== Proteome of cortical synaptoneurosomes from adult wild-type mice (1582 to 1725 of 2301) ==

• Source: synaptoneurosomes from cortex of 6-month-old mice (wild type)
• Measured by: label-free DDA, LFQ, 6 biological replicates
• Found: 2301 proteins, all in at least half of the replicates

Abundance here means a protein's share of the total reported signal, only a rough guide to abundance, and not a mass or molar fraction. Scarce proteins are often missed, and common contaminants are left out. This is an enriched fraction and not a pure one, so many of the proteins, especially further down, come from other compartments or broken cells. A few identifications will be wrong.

Ide (Insulin-degrading enzyme): 33 ppm, known location: cytoplasm and cytosol; Mix23 (Protein MIX23): 33 ppm; Macrod1 (ADP-ribose glycohydrolase MACROD1): 33 ppm, detected in 5 of 6, known location: nucleus; Pip4k2a (Phosphatidylinositol 5-phosphate 4-kinase type-2 alpha): 33 ppm, detected in 5 of 6, known location: cell membrane and nucleus; Htra2 (Serine protease HTRA2, mitochondrial): 33 ppm, known location: mitochondrion; Nudc (Nuclear migration protein nudC): 33 ppm, known location: cytoplasm and cytoskeleton; Bag5 (BAG family molecular chaperone regulator 5): 33 ppm; Ssbp1 (Single-stranded DNA-binding protein, mitochondrial): 33 ppm, known location: mitochondrion; Rab8a (Ras-related protein Rab-8A): 33 ppm, known location: cell membrane and Golgi; Myh14 (Myosin-14): 32 ppm; Fdps (Farnesyl pyrophosphate synthase): 32 ppm, known location: cytoplasm; Hint3 (Adenosine 5'-monophosphoramidase HINT3): 32 ppm, known location: cytoplasm and nucleus; Pmpcb (Mitochondrial-processing peptidase subunit beta): 32 ppm, detected in 5 of 6, known location: mitochondrion; Mrps23 (Small ribosomal subunit protein mS23): 32 ppm, detected in 5 of 6, known location: mitochondrion; Abcd3 (ATP-binding cassette sub-family D member 3): 32 ppm, known location: peroxisome; Maip1 (m-AAA protease-interacting protein 1, mitochondrial): 32 ppm, known location: mitochondrion; Cpne4 (Copine-4): 32 ppm; Impact (Protein IMPACT): 32 ppm, detected in 5 of 6, known location: cytoplasm; Enpp6 (Glycerophosphocholine cholinephosphodiesterase ENPP6): 32 ppm, known location: cell membrane; Acot11 (Acyl-coenzyme A thioesterase 11): 32 ppm, detected in 5 of 6, known location: mitochondrion and cytoplasm; Dag1 (Dystroglycan 1): 31 ppm, detected in 4 of 6, known location: secreted and extracellular space; Uqcc2 (Ubiquinol-cytochrome c reductase complex assembly factor 2): 31 ppm, known location: mitochondrion; Snx12 (Sorting nexin-12): 31 ppm, known location: membrane; Mrps2 (Small ribosomal subunit protein uS2m): 31 ppm, known location: mitochondrion.
Vim (Vimentin): 31 ppm, known location: cytoplasm and cytoskeleton; Btbd8 (BTB/POZ domain-containing protein 8): 31 ppm, known location: cell projection and axon; Cacna2d2 (Voltage-dependent calcium channel subunit alpha-2/delta-2): 31 ppm, known location: membrane; Camsap3 (Calmodulin-regulated spectrin-associated protein 3): 31 ppm, known location: cytoplasm and cytoskeleton; Comt (Catechol O-methyltransferase): 31 ppm, known location: cytoplasm and cell membrane; Anp32a (Acidic leucine-rich nuclear phosphoprotein 32 family member A): 31 ppm, detected in 5 of 6, known location: nucleus and cytoplasm; Afg1l (AFG1-like ATPase): 31 ppm, known location: mitochondrion; Necab2 (N-terminal EF-hand calcium-binding protein 2): 31 ppm, detected in 5 of 6, known location: cytoplasm and cell projection; Dars1 (Aspartate--tRNA ligase, cytoplasmic): 31 ppm, known location: cytoplasm; Cops5 (COP9 signalosome complex subunit 5): 31 ppm, known location: cytoplasm and cytosol; Fdxr (NADPH:adrenodoxin oxidoreductase, mitochondrial): 31 ppm, known location: mitochondrion; Npm1 (Nucleophosmin): 31 ppm, known location: nucleus and nucleolus; Faah (Fatty-acid amide hydrolase 1): 31 ppm, known location: endoplasmic reticulum and Golgi; Aco1 (Cytoplasmic aconitate hydratase): 31 ppm, detected in 5 of 6, known location: cytoplasm and cytosol; Fxn (Frataxin, mitochondrial): 31 ppm, detected in 5 of 6, known location: mitochondrion and cytoplasm; Dguok (Deoxyguanosine kinase, mitochondrial): 31 ppm, detected in 5 of 6, known location: mitochondrion and cytoplasm; Psmb5 (Proteasome subunit beta type-5): 31 ppm, known location: cytoplasm and nucleus; Nmral1 (NmrA-like family domain-containing protein 1): 31 ppm, detected in 5 of 6, known location: cytoplasm and perinuclear region; Pa2g4 (Proliferation-associated protein 2G4): 30 ppm, known location: cytoplasm and nucleus; Rpl26 (Large ribosomal subunit protein uL24): 30 ppm, known location: cytoplasm; Clmn (Calmin): 30 ppm, known location: membrane and cytoplasm; Rps13 (Small ribosomal subunit protein uS15): 30 ppm, known location: cytoplasm and nucleus; Vps52 (Vacuolar protein sorting-associated protein 52 homolog): 30 ppm, known location: Golgi and endosome membrane; Gcdh (Glutaryl-CoA dehydrogenase, mitochondrial): 30 ppm, known location: mitochondrion.
Sugt1 (Protein SGT1 homolog): 30 ppm, known location: cytoplasm and nucleus; Enoph1 (Enolase-phosphatase E1): 30 ppm, known location: cytoplasm and nucleus; Iscu (Iron-sulfur cluster assembly enzyme ISCU): 30 ppm, known location: mitochondrion; Fgf12/Fgf14 (Fibroblast growth factor 12): 30 ppm, known location: nucleus; Psmb2 (Proteasome subunit beta type-2): 30 ppm, known location: cytoplasm and nucleus; Hnrnpa3 (Heterogeneous nuclear ribonucleoprotein A3): 30 ppm, detected in 5 of 6, known location: nucleus; Cops6 (COP9 signalosome complex subunit 6): 30 ppm, known location: cytoplasm and nucleus; Grm1 (Metabotropic glutamate receptor 1): 30 ppm, known location: cell membrane and postsynaptic cell membrane; Dnpep (Aspartyl aminopeptidase): 30 ppm, known location: cytoplasm; Rps11 (Small ribosomal subunit protein uS17): 30 ppm, detected in 5 of 6, known location: cytoplasm and nucleus; Adck1 (AarF domain-containing protein kinase 1): 29 ppm, detected in 5 of 6, known location: mitochondrion; Shmt2 (Serine hydroxymethyltransferase, mitochondrial): 29 ppm, detected in 5 of 6, known location: mitochondrion and cytoplasm; Yars2 (Tyrosine--tRNA ligase, mitochondrial): 29 ppm, known location: mitochondrion; Cdipt (CDP-diacylglycerol--inositol 3-phosphatidyltransferase): 29 ppm, known location: endoplasmic reticulum and cell membrane; Smpd3 (Sphingomyelin phosphodiesterase 3): 29 ppm, known location: Golgi and cell membrane; Rbbp9 (Serine hydrolase RBBP9): 29 ppm; Nt5c (5'(3')-deoxyribonucleotidase, cytosolic type): 29 ppm, detected in 5 of 6, known location: cytoplasm; Pnpla8 (Calcium-independent phospholipase A2-gamma): 29 ppm, detected in 5 of 6, known location: endoplasmic reticulum and mitochondrion; Ubqln2 (Ubiquilin-2): 29 ppm, known location: cytoplasm and nucleus; Fam131b (Protein FAM131B): 29 ppm; Adgrb3 (Adhesion G protein-coupled receptor B3): 29 ppm, known location: cell membrane; Slc6a7 (Sodium-dependent proline transporter): 29 ppm, known location: synaptic cell membrane; Uso1 (General vesicular transport factor p115): 29 ppm, detected in 5 of 6, known location: cytoplasm and cytosol; S100b (Protein S100-B): 29 ppm, detected in 5 of 6, known location: cytoplasm and nucleus.
Rps12 (Small ribosomal subunit protein eS12): 29 ppm, known location: nucleus and nucleolus; Tomm20 (Mitochondrial import receptor subunit TOM20 homolog): 29 ppm, known location: mitochondrion; Blvra (Biliverdin reductase A): 29 ppm, known location: cytoplasm and cytosol; Ptprn2 (Receptor-type tyrosine-protein phosphatase N2): 29 ppm, known location: cytoplasmic vesicle and secretory vesicle membrane; Xpnpep1 (Xaa-Pro aminopeptidase 1): 29 ppm, known location: cytoplasm and cytosol; Fermt2 (Fermitin family homolog 2): 29 ppm, known location: cytoplasm and cell cortex; Stim1 (Stromal interaction molecule 1): 28 ppm, known location: cell membrane and endoplasmic reticulum; Hgs (Hepatocyte growth factor-regulated tyrosine kinase substrate): 28 ppm, detected in 5 of 6, known location: cytoplasm and early endosome membrane; Dctn3 (Dynactin subunit 3): 28 ppm, known location: cytoplasm and cytoskeleton; Rps25 (Small ribosomal subunit protein eS25): 28 ppm, detected in 4 of 6, known location: cytoplasm; Brinp1 (BMP/retinoic acid-inducible neural-specific protein 1): 28 ppm, known location: cytoplasm; Psmd13 (26S proteasome non-ATPase regulatory subunit 13): 28 ppm; Rab11fip2 (Rab11 family-interacting protein 2): 28 ppm, known location: cell membrane and recycling endosome membrane; Srpk2 (SRSF protein kinase 2): 28 ppm, known location: cytoplasm and nucleus; Bnip3l (BCL2/adenovirus E1B 19 kDa protein-interacting protein 3-like): 28 ppm, detected in 3 of 6, known location: nucleus and endoplasmic reticulum; Crocc (Rootletin): 28 ppm, detected in 4 of 6, known location: cytoplasm and cytoskeleton; Kpna3 (Importin subunit alpha-4): 28 ppm, known location: cytoplasm and nucleus; Stmn3 (Stathmin-3): 28 ppm, known location: Golgi and cell projection; Ephx2 (Bifunctional epoxide hydrolase 2): 28 ppm, known location: cytoplasm and peroxisome; Hsdl1 (Inactive hydroxysteroid dehydrogenase-like protein 1): 28 ppm, detected in 4 of 6, known location: mitochondrion; Abhd16a (Phosphatidylserine lipase ABHD16A): 28 ppm, known location: membrane; Faf2 (FAS-associated factor 2): 28 ppm, known location: cytoplasm and lipid droplet; Cops8 (COP9 signalosome complex subunit 8): 28 ppm, known location: cytoplasm and nucleus; Cep135 (Centrosomal protein of 135 kDa): 28 ppm, detected in 4 of 6, known location: cytoplasm and cytoskeleton.
Gnai3 (Guanine nucleotide-binding protein G(i) subunit alpha-3): 28 ppm, known location: cytoplasm and cell membrane; Dhrs7 (Dehydrogenase/reductase SDR family member 7): 28 ppm, known location: endoplasmic reticulum; Tsn (Translin): 28 ppm, known location: cytoplasm and nucleus; Acads (Short-chain specific acyl-CoA dehydrogenase, mitochondrial): 28 ppm, known location: mitochondrion; Exoc7 (Exocyst complex component 7): 28 ppm, detected in 5 of 6, known location: cytoplasm and cytosol; Arl3 (ADP-ribosylation factor-like protein 3): 28 ppm, known location: Golgi and cytoplasm; Fnbp1 (Formin-binding protein 1): 28 ppm, detected in 5 of 6, known location: cytoplasm and cytoskeleton; Sez6l2 (Seizure 6-like protein 2): 28 ppm, known location: cell membrane and endoplasmic reticulum; Crkl (Crk-like protein): 28 ppm; Rpl13a (Large ribosomal subunit protein uL13): 28 ppm, detected in 5 of 6, known location: cytoplasm; Acp6 (Lysophosphatidic acid phosphatase type 6): 28 ppm, known location: mitochondrion; Pfdn2 (Prefoldin subunit 2): 28 ppm, known location: nucleus and cytoplasm; Ppp1r21 (Protein phosphatase 1 regulatory subunit 21): 28 ppm, detected in 5 of 6, known location: early endosome; Cdc42ep4 (Cdc42 effector protein 4): 27 ppm, known location: endomembrane system and cytoplasm; Kcnq2 (Potassium voltage-gated channel subfamily KQT member 2): 27 ppm, known location: cell membrane; Csnk1e (Casein kinase I isoform epsilon): 27 ppm, known location: cytoplasm and nucleus; Rpl18a (Large ribosomal subunit protein eL20): 27 ppm, known location: cytoplasm; Serpinb1a (Leukocyte elastase inhibitor A): 27 ppm, known location: secreted and cytoplasm; Gabra3 (Gamma-aminobutyric acid receptor subunit alpha-3): 27 ppm, known location: postsynaptic cell membrane and cell membrane; Clptm1 (Putative lipid scramblase CLPTM1): 27 ppm, known location: membrane; Rps27 (Small ribosomal subunit protein eS27): 27 ppm, known location: cytoplasm and nucleus; Coq6 (Ubiquinone biosynthesis monooxygenase COQ6, mitochondrial): 27 ppm, known location: mitochondrion and Golgi; Rp2 (Protein XRP2): 27 ppm, known location: cell membrane and cell projection; Cacna1a (Voltage-dependent P/Q-type calcium channel subunit alpha-1A): 27 ppm, detected in 5 of 6, known location: cell membrane.
Rhot2 (Mitochondrial Rho GTPase 2): 27 ppm, detected in 5 of 6, known location: mitochondrion; Pdpr (Pyruvate dehydrogenase phosphatase regulatory subunit, mitochondrial): 27 ppm, known location: mitochondrion; Sar1a (Small COPII coat GTPase SAR1A): 27 ppm, known location: endoplasmic reticulum and Golgi; Tex2 (Testis-expressed protein 2): 27 ppm, detected in 4 of 6, known location: endoplasmic reticulum and nucleus; Cpt1c (Palmitoyl thioesterase CPT1C): 27 ppm, known location: synapse and cell projection; Trim9 (E3 ubiquitin-protein ligase TRIM9): 27 ppm, known location: cytoplasm and cell projection; Trp53i11 (Tumor protein p53-inducible protein 11): 27 ppm, detected in 5 of 6, known location: membrane; Tf (Serotransferrin): 27 ppm, known location: secreted; Gabrg2 (Gamma-aminobutyric acid receptor subunit gamma-2): 27 ppm, known location: postsynaptic cell membrane and cell membrane; Exoc2 (Exocyst complex component 2): 27 ppm, known location: midbody and midbody ring; Srgap2 (SLIT-ROBO Rho GTPase-activating protein 2): 27 ppm, known location: cell membrane and cell projection; Ergic1 (Endoplasmic reticulum-Golgi intermediate compartment protein 1): 26 ppm, known location: endoplasmic reticulum and Golgi; Hapln4 (Hyaluronan and proteoglycan link protein 4): 26 ppm, known location: secreted and extracellular space; Bckdhb (2-oxoisovalerate dehydrogenase subunit beta, mitochondrial): 26 ppm, detected in 5 of 6, known location: mitochondrion; Adss2 (Adenylosuccinate synthetase isozyme 2): 26 ppm, detected in 5 of 6, known location: cytoplasm and mitochondrion; Slmap (Sarcolemmal membrane-associated protein): 26 ppm, known location: cell membrane and sarcolemma; Sco1 (Protein SCO1 homolog, mitochondrial): 26 ppm, detected in 5 of 6, known location: mitochondrion; Epn2 (Epsin-2): 26 ppm, known location: cytoplasm; Cisd3 (CDGSH iron-sulfur domain-containing protein 3, mitochondrial): 26 ppm, detected in 4 of 6, known location: mitochondrion; Prelid3a (PRELI domain containing protein 3A): 26 ppm, detected in 5 of 6, known location: mitochondrion; Inpp4a (Inositol polyphosphate-4-phosphatase type I A): 26 ppm, known location: early endosome membrane and recycling endosome membrane; Pam (Peptidyl-glycine alpha-amidating monooxygenase): 26 ppm, known location: cytoplasmic vesicle and secretory vesicle membrane; Armc1 (Armadillo repeat-containing protein 1): 26 ppm, known location: cytoplasm and mitochondrion; Sgtb (Small glutamine-rich tetratricopeptide repeat-containing protein beta): 26 ppm.